**Snx1 Sorting nexin-1 in Mus musculus [Q9WV80] (entries 1 to 207 of 414)**

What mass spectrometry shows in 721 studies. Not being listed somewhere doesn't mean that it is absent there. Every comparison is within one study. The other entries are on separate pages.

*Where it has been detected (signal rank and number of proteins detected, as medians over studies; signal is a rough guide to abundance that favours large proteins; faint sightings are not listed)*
blood myeloid cells | no. 110 of 6000 (1 study)
B16 cells | no. 260 of 5600 (1 study)
alveolar macrophages | no. 280 of 4000 (1 study)
hippocampal CA pyramidal cell layer | no. 270 of 3800 (1 study)
liver endothelial cells | no. 380 of 4100 (1 study)
dentate gyrus granule cell layer | no. 370 of 3700 (1 study)
glomeruli | no. 610 of 9700 (1 study)
ovary | no. 520 of 6900 (2 studies, 190 to 850)
lens | no. 360 of 3100 (2 studies, 300 to 430)
RAW264.7 cells (Mus musculus with Streptococcus suis) | no. 370 of 2800 (1 study)
cultured microglia | no. 610 of 7000 (1 study)
LLC cells | no. 560 of 5500 (1 study)
dorsal root ganglion macrophages | no. 320 of 1900 (1 study)
Hoxb8 progenitor cells | no. 530 of 4800 (1 study)
spinal cord macrophages | no. 720 of 8400 (1 study)
N9 microglia | no. 640 of 6300 (1 study)
Hoxb8-derived macrophages | no. 560 of 4300 (1 study)
lens fiber cells | no. 410 of 2300 (1 study)
BV-2 cells | no. 680 of 6000 (5 studies, 13 to 1100)
MIN6 cells | no. 660 of 5600 (2 studies, 390 to 920)
lung tumor | no. 660 of 5500 (1 study)
mast cells | no. 720 of 6600 (1 study)
reticulocytes | no. 400 of 2000 (1 study)
lung adenocarcinoma cells | no. 670 of 5500 (1 study)
muscle satellite cells | no. 470 of 2700 (1 study)
macrophages | no. 680 of 5500 (2 studies, 640 to 720)
bone marrow-derived macrophages | no. 560 of 3600 (13 studies, middle half 480 to 600)
peritoneal macrophages | no. 800 of 6800 (1 study)
bone marrow inflammatory monocytes | no. 800 of 6700 (1 study)
immortalized bone marrow-derived macrophages | no. 650 of 4400 (5 studies, 410 to 1000)
fibroblasts | no. 790 of 6400 (2 studies, 570 to 1000)
lymph node T cells | no. 830 of 7000 (1 study)
embryo head | no. 860 of 7400 (1 study)
AML cells | no. 750 of 5600 (1 study)
lung fibroblasts | no. 850 of 7100 (1 study)
activated splenocytes | no. 740 of 5000 (1 study)
tail tendon | no. 500 of 2300 (1 study)
midbrain | no. 740 of 5100 (1 study)
neuroblastoma tumor | no. 950 of 8200 (2 studies, 800 to 1100)
liver-recruited macrophages | no. 720 of 4600 (1 study)
B16-F10 cells | no. 930 of 7400 (1 study)
C2C12 cells | no. 840 of 6100 (2 studies, 830 to 860)
abscess interface (Mus musculus with Staphylococcus aureus) | no. 510 of 2200 (1 study)
skin fibroblasts | no. 800 of 5400 (1 study)
natural killer cells | no. 740 of 4600 (2 studies, 740 to 750)
head | no. 840 of 5800 (1 study)
podocytes | no. 830 of 5500 (2 studies, 710 to 960)
mini-oocytes | no. 880 of 6000 (1 study)
cancer-associated fibroblasts | no. 850 of 5500 (1 study)
somites | no. 1000 of 7500 (1 study)
IMG microglial cells | no. 1000 of 7700 (2 studies, 980 to 1100)
posterior presomitic mesoderm | no. 1000 of 7400 (1 study)
epididymal white adipose tissue | no. 830 of 4800 (5 studies, 540 to 1800)
colon (Mus musculus with Citrobacter rodentium) | no. 830 of 4700 (1 study)
RAW264.7 cells | no. 750 of 3800 (6 studies, 330 to 1400)
TtT/GF cells | no. 540 of 2000 (1 study)
blood progenitor cells | no. 1100 of 8300 (1 study)
muscle stem cells | no. 940 of 5900 (2 studies, 890 to 1000)
spinal cord stem cell cultures | no. 870 of 4900 (1 study)
cortical astrocytes | no. 1000 of 6500 (1 study)
anterior presomitic mesoderm | no. 1100 of 7500 (1 study)
blastocyst | no. 800 of 4200 (5 studies, 240 to 1500)
γδT17 cells | no. 980 of 6100 (1 study)
cortico-hippocampal neurons | no. 770 of 3800 (1 study)
activated B cells | no. 1100 of 7800 (2 studies, 790 to 1400)
spleen | no. 1000 of 6300 (12 studies, middle half 750 to 1300)
glomerulus | no. 830 of 4200 (3 studies, 770 to 1900)
kidney | no. 920 of 5100 (27 studies, middle half 750 to 1100)
Hoxb8-derived neutrophils | no. 810 of 3900 (1 study)
orthotopic ovarian tumor | no. 390 of 930 (1 study)
primary myoblasts | no. 920 of 5000 (2 studies, 580 to 1300)
forebrain | no. 880 of 4700 (2 studies, 860 to 910)
MutuDC cells | no. 1000 of 6400 (1 study)
embryo | no. 980 of 5700 (1 study)
preCFU-E bone marrow progenitors | no. 870 of 4400 (1 study)
bone marrow-derived dendritic cells (Mus musculus with Murine coronavirus) | no. 670 of 2600 (1 study)
glomerular endothelial cells | no. 840 of 4000 (1 study)
superior mesenteric artery | no. 660 of 2400 (1 study)
preosteoclasts | no. 1000 of 5600 (1 study)
bone marrow-derived macrophages (Mus musculus with Mycobacterium avium) | no. 620 of 2100 (1 study)
prefrontal cortex | no. 1000 of 5600 (4 studies, 750 to 1100)
cortical thymic epithelial cells | no. 730 of 2900 (1 study)
tendon | no. 730 of 3000 (2 studies, 470 to 990)
kidney glomerulus | no. 1300 of 8800 (1 study)
thoracic aorta | no. 1200 of 7900 (1 study)
pancreatic islets | no. 1000 of 5900 (5 studies, 520 to 1600)
Th2 cells | no. 1200 of 7200 (2 studies, 780 to 1500)
neocortex | no. 990 of 5100 (1 study)
CD8+ T cells | no. 1100 of 6500 (15 studies, middle half 820 to 1400)
ventral tegmental area | no. 790 of 3200 (1 study)
bone marrow monocytes | no. 890 of 4100 (1 study)
preMegE bone marrow progenitors | no. 910 of 4200 (1 study)
Ba/F3 cells | no. 990 of 4900 (3 studies, 820 to 1300)
renal proximal tubule cells | no. 640 of 2000 (1 study)
hematopoietic progenitor cells | no. 1100 of 6600 (1 study)
microglia | no. 1100 of 5600 (10 studies, middle half 790 to 1400)
pancreatic cancer organoids | no. 1000 of 5100 (1 study)
spinal cord neural stem cells | no. 1000 of 5400 (1 study)
hepatocellular carcinoma tumor | no. 480 of 1100 (1 study)
NIH-3T3 cells | no. 1100 of 5300 (6 studies, 540 to 3900)
splenic red pulp macrophages | no. 1200 of 6400 (1 study)
pericytes | no. 1000 of 5000 (1 study)
gonadal white adipocytes | no. 1300 of 7600 (1 study)
liver sinusoidal endothelial cells | no. 1200 of 6500 (1 study)
sperm | no. 960 of 4200 (3 studies, 820 to 1900)
fetal liver HSPCs | no. 920 of 3800 (1 study)
astrocytes | no. 1200 of 6800 (2 studies, 1200 to 1300)
CD4+ T cells | no. 1200 of 6600 (8 studies, middle half 1000 to 1700)
dentate gyrus | no. 1000 of 4700 (1 study)
bone marrow-derived dendritic cells | no. 820 of 2900 (2 studies, 670 to 960)
C2C12 myoblasts | no. 630 of 1700 (1 study)
immortalized macrophages | no. 890 of 3400 (2 studies, 680 to 1100)
intestine | no. 1200 of 6000 (4 studies, 360 to 1600)
heart endothelial cells | no. 440 of 820 (1 study)
iKras PDAC cells | no. 1100 of 5100 (1 study)
cytotoxic T cells | no. 1300 of 6600 (5 studies, 1200 to 1400)
neural retina | no. 1200 of 6200 (2 studies, 1100 to 1400)
spermatocytes | no. 1300 of 7000 (1 study)
bEnd.3 cells | no. 1100 of 5300 (2 studies)
J774A.1 cells | no. 1200 of 5900 (1 study)
striatum | no. 1200 of 5700 (7 studies, 820 to 2300)
cultured hippocampal neurons | no. 1000 of 4400 (1 study)
kidney abscess (Mus musculus with Staphylococcus aureus) | no. 730 of 2100 (1 study)
sciatic nerve | no. 1200 of 5500 (4 studies, 540 to 1300)
CLU177 cells | no. 1000 of 4100 (1 study)
osteoclasts | no. 940 of 3400 (1 study)
spermatogonia | no. 1300 of 5900 (2 studies, 830 to 1700)
kidney tubules | no. 1300 of 6100 (2 studies, 1000 to 1500)
hepatocytes | no. 1300 of 6600 (3 studies, 650 to 3700)
distal colon | no. 1300 of 6000 (1 study)
pancreatic epithelial cells | no. 1200 of 5400 (1 study)
round spermatids | no. 1300 of 6100 (2 studies, 930 to 1600)
thalamus | no. 1200 of 5200 (2 studies, 1000 to 1300)
ileum | no. 1000 of 3800 (2 studies, 800 to 1200)
subcutaneous white adipose tissue | no. 1300 of 6100 (3 studies, 630 to 1700)
spleen T cells | no. 960 of 3300 (1 study)
peritoneal exudate cells | no. 1200 of 4700 (1 study)
embryonic fibroblasts | no. 1200 of 4800 (26 studies, middle half 960 to 1700)
lung | no. 1200 of 5000 (21 studies, middle half 870 to 1400)
hypothalamus | no. 1100 of 3900 (9 studies, middle half 800 to 1200)
NSC-34 cells | no. 1300 of 6300 (1 study)
cecal submucosal edema | no. 770 of 2100 (1 study)
large intestine | no. 1500 of 7300 (1 study)
BMA3.1A7 cells | no. 1300 of 5500 (1 study)
frontal cortex | no. 1300 of 5400 (2 studies, 1200 to 1300)
spleen B cells | no. 1300 of 5900 (2 studies)
type II pneumocytes | no. 700 of 1600 (1 study)
gonadal adipose tissue | no. 1400 of 6400 (1 study)
bone marrow neutrophils | no. 1100 of 4000 (3 studies, 770 to 1100)
tenocytes | no. 1400 of 6200 (1 study)
femur | no. 1400 of 6200 (1 study)
pre-B cells | no. 970 of 3000 (2 studies, 940 to 1000)
hepatoma cells | no. 1700 of 8600 (1 study)
proximal colon | no. 1400 of 5900 (1 study)
primary neurons | no. 1700 of 9200 (1 study)
thymus | no. 1600 of 7800 (3 studies, 950 to 1600)
skeletal muscle endothelial cells | no. 510 of 810 (1 study)
MPC3 cells | no. 910 of 2500 (1 study)
primary hepatocytes | no. 1300 of 4900 (2 studies, 1100 to 1500)
brain | no. 1200 of 4400 (45 studies, middle half 940 to 1700)
bone marrow | no. 1200 of 4400 (4 studies, 910 to 1400)
activated T cells | no. 880 of 2300 (1 study)
testis | no. 1400 of 5500 (8 studies, middle half 1200 to 1500)
cochlea | no. 660 of 1300 (1 study)
T-cell blasts | no. 1200 of 4100 (1 study)
kidney (Mus musculus with Mouse kidney parvovirus) | no. 850 of 2100 (1 study)
kidney cortex | no. 790 of 1800 (1 study)
NCU10K cells | no. 1100 of 3600 (1 study)
hippocampal neurons | no. 1600 of 7300 (2 studies, 1500 to 1800)
lung neutrophils | no. 1200 of 4000 (2 studies, 1100 to 1300)
nucleus accumbens | no. 1100 of 3600 (2 studies, 1000 to 1200)
Hoxb8-FL cells | no. 970 of 2600 (1 study)
intestinal organoids | no. 1300 of 4600 (3 studies, 790 to 1800)
stomach | no. 1700 of 7700 (3 studies, 1500 to 1700)
colonic mucus | no. 740 of 1500 (1 study)
lineage-negative bone marrow cells | no. 1200 of 4000 (1 study)
intestinal crypts | no. 1200 of 3800 (2 studies, 730 to 1600)
LM3 cells | no. 1500 of 5800 (1 study)
cortical GFP-negative cells | no. 1200 of 3900 (2 studies)
small intestine | no. 1500 of 6000 (2 studies, 1000 to 2000)
cerebellum | no. 1300 of 4500 (10 studies, middle half 1100 to 1800)
colon crypt stem cells | no. 780 of 1600 (1 study)
embryonic cerebral cortex | no. 1500 of 6200 (2 studies)
neural stem cells | no. 1200 of 4000 (3 studies, 1000 to 2100)
Pfa1 cells | no. 1300 of 4100 (1 study)
forearm bone | no. 1600 of 6400 (1 study)
colon epithelial cells | no. 1400 of 4700 (5 studies, 780 to 2100)
B cells | no. 1500 of 6000 (3 studies, 1000 to 1700)
reprogrammed hepatocytes | no. 1200 of 3800 (1 study)
blood basophils | no. 1200 of 3700 (1 study)
pelvis | no. 1600 of 6100 (1 study)
hippocampus | no. 1300 of 4300 (42 studies, middle half 1000 to 1700)
pancreatic cancer cells | no. 1700 of 7100 (1 study)
dorsal root ganglion | no. 1600 of 6600 (2 studies, 1400 to 1900)
bone marrow pro/pre-B cells | no. 1300 of 4200 (1 study)
small cell lung cancer cells | no. 1500 of 5700 (1 study)
retina | no. 1100 of 3100 (13 studies, middle half 1000 to 1300)
alveolar type 2 cells | no. 1300 of 3700 (1 study)
colon | no. 1200 of 3300 (12 studies, middle half 860 to 1500)
skin | no. 1100 of 2600 (4 studies, 760 to 1600)
cortex | no. 1300 of 4200 (3 studies, 1200 to 2400)
mesangial cells | no. 1200 of 3500 (1 study)
jejunum | no. 1500 of 5400 (3 studies, 1200 to 2600)
AML12 cells | no. 1300 of 4100 (3 studies, 1000 to 1700)
MH22a cells | no. 1700 of 6300 (1 study)
cerebral cortex | no. 1400 of 4500 (15 studies, middle half 1200 to 1600)
pancreatic ductal adenocarcinoma xenograft (Homo sapiens with Mus musculus) | no. 1100 of 2800 (1 study)